**SHexCer 20:0**

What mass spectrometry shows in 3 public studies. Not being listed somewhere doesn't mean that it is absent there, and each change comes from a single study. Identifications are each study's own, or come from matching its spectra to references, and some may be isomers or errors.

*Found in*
epididymal adipose tissue (Mus musculus)	1 study
cerebral cortex (Mus musculus)	1 study
liver (Mus musculus)	1 study
skeletal muscle (Mus musculus)	1 study
entorhinal cortex (Mus musculus)	1 study
primary visual cortex (Mus musculus)	1 study

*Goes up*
femoral muscle of male C57BL/6J mice; aged (112 weeks) vs young (8 weeks): 3.1-fold (n=5)